# Tmem68 – Transmembrane protein 68 in Rattus norvegicus

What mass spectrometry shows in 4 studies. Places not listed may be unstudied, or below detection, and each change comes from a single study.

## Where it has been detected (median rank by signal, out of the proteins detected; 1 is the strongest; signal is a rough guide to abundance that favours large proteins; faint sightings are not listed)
- INS-1E cells	#4100 of 10000 (1 study)
- frontal cortex	#3400 of 6700 (1 study)

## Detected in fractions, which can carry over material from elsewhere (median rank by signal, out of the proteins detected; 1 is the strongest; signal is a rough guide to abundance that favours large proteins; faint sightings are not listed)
- INS-1E cells, membranes	#2500 of 9300 (1 study)

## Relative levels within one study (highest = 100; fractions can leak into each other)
- fractions of INS-1E cells: membranes 100, whole 46, nucleus 20

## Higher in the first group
- colonic epithelial cells isolated from male Wistar Munich rats; bile acid diet (1% w/w, 10 days) vs control diet: 1.4-fold (n=5)

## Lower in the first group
- membrane-enriched fraction of rat L6 myoblast cell line differentiated into myotubes; 7-day myotubes vs undifferentiated myoblasts: 1.4-fold (n=3)

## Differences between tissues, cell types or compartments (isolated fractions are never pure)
- Rattus norvegicus INS-1E cells; membrane fraction vs total lysate: 1.6-fold higher (n=3)
- Rattus norvegicus INS-1E cells; nucleus vs total lysate: 2.4-fold lower (n=3)